Title: LAMB1 Laminin subunit beta-1, Gallus gallus [F1NJ23]

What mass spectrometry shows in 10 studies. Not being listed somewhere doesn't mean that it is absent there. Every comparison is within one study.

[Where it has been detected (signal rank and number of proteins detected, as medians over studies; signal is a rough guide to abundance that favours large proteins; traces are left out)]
bursa of Fabricius (Gallus gallus with Reticuloendotheliosis virus)  no. 300 of 5600 (1 study)
breast muscle  no. 150 of 1300 (1 study)
midbrain  no. 940 of 5800 (1 study)
blood plasma  no. 340 of 660 (1 study)
skeletal muscle  no. 510 of 1000 (1 study)
chondrogenic micromass culture  no. 1400 of 5900 (1 study)
liver  no. 2000 of 5300 (1 study)
brain  no. 4300 of 6300 (1 study)

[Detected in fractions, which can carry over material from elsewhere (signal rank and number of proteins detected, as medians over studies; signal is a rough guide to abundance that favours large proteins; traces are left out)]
pectoralis major muscle, sarcoplasmic reticulum  no. 370 of 1700 (1 study)

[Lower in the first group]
day 15 vs day 1 of chondrogenic culture [chondrogenic micromass cultures from chicken embryonic limb bud chondroprogenitor cells]: 5.5× (n=3)
day 6 vs day 1 of chondrogenic culture [chondrogenic micromass cultures from chicken embryonic limb bud chondroprogenitor cells]: 2.3× (n=3)

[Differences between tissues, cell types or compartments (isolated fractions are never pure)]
migrasomes (collagen) vs cell body [Gallus gallus embryo cells]: 4.3× higher (n=3)
migrasomes (trypsin) vs cell body [Gallus gallus embryo cells]: 4.2× higher (n=2)